Title: Lat2, Linker for activation of T-cells family member 2 in Mus musculus

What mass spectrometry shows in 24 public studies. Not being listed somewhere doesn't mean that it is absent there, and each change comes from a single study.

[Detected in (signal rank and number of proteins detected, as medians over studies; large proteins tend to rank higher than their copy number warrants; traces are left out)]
  mast cells: #2000 of 6600 (1 study)
  immortalized macrophages: #1100 of 1900 (1 study)
  osteoclasts: #2100 of 3400 (1 study)
  RAW264.7 cells: #2800 of 6200 (1 study)
  immortalized bone marrow-derived macrophages: #2800 of 4900 (2 studies, 1500 to 4100)
  Hoxb8-derived macrophages: #2900 of 5100 (2 studies, 2800 to 2900)
  J774A.1 cells: #3300 of 5900 (1 study)
  peritoneal mast cells: #2900 of 4700 (1 study)
  IMG microglial cells: #3800 of 7700 (2 studies, 3500 to 4200)
  bone marrow-derived macrophages: #4000 of 6300 (5 studies, 1900 to 5200)
  peritoneal macrophages: #4300 of 6800 (1 study)
  CD8+ T cells: #4700 of 7700 (1 study)
  microglia: #4300 of 6400 (2 studies, 4000 to 4700)

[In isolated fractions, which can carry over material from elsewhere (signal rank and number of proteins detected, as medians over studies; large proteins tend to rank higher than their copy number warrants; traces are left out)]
  bone marrow-derived macrophages, phagosomes: #460 of 2100 (1 study)

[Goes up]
  GATA-2 -77 enhancer mutant vs wild type [FACS-sorted blood progenitor cells from mice]: quantified only in -77 mutant (n=3)
  CD3/CD28 activation for 48 h vs non-stimulated, empty vector [primary CD4+ T cells from mice transduced with an empty vector]: quantified only in Control 48 h (n=4)
  IL-4 vs untreated [cultured primary mouse mast cells]: 2.9× (n=4)
  IgE and IL-4 vs untreated [cultured primary mouse mast cells]: 3.3× (n=4)

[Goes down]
  activated vs naive [primary B cells from mouse lymph nodes]: quantified only in Naive (n=3)
  anti-IgM (40 h) vs naive [B cells purified from lymph nodes of adult C57BL/6 mice]: quantified only in naive (n=3)
  anti-IgM + anti-CD40 (40 h) vs naive [B cells purified from lymph nodes of adult C57BL/6 mice]: quantified only in naive (n=3)
  anti-IgM + anti-CD40 + IL-4 (40 h) vs naive [B cells purified from lymph nodes of adult C57BL/6 mice]: quantified only in naive (n=3)
  Slc6a6 (TauT) knockout vs wild type [Lin-negative leukemia stem cells sorted from spleens of leukemic mice]: 5.6× (n=5)

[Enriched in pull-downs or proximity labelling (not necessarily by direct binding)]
  10 µM sterculic acid vs vehicle, no LPS [streptavidin pull-downs of biotin-tetrazine clicked proteins from mouse DC2.4 dendritic cells]: 2.5× (n=3)
  10 µM sterculic acid vs vehicle, both after 100 ng/mL LPS for 24 h [streptavidin pull-downs of biotin-tetrazine clicked proteins from mouse DC2.4 dendritic cells]: 3.1× (n=3)

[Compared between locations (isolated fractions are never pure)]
  sorted mast cells vs total peritoneal exudate cells [Mus musculus]: 5.1× higher (n=6)